## RE43539p (1A3) in Drosophila melanogaster [Q8I0J1]

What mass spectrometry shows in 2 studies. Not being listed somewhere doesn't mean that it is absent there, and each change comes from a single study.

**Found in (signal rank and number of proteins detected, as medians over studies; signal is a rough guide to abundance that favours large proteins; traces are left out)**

- larva	no. 1000 of 5000 (1 study)
- prepupa	no. 1600 of 6900 (1 study)
- female reproductive tract	no. 1100 of 1700 (1 study)